**Streptomyces coelicolor proA (Gamma-glutamyl phosphate reductase) [Q9RDK1]**

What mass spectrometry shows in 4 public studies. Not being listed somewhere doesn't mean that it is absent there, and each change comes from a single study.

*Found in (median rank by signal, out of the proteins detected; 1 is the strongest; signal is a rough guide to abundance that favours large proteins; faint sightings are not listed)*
- cultured cells — rank 760 of 1900 (4 studies, 660 to 1000)

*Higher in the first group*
- strain 2H1I vs wild type [Streptomyces coelicolor colonies grown on SFM agar]: 1.9x (n=3)
- strain 9H1A vs wild type [Streptomyces coelicolor colonies grown on SFM agar]: 2.1x (n=3)